Title: Equus caballus XP_001504396.1 – vascular non-inflammatory molecule 3 isoform X1

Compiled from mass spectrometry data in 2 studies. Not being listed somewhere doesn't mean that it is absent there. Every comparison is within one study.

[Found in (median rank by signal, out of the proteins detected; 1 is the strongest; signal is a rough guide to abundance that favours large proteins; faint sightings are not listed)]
- conceptus  no. 39 of 730 (1 study)

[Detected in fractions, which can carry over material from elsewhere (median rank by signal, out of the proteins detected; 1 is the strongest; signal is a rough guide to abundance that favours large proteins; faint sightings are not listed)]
- uterine fluid, extracellular vesicles  no. 210 of 950 (1 study)

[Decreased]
- embryos of light-breed mares; day 12 vs day 10 of gestation: 7.9× (n=5)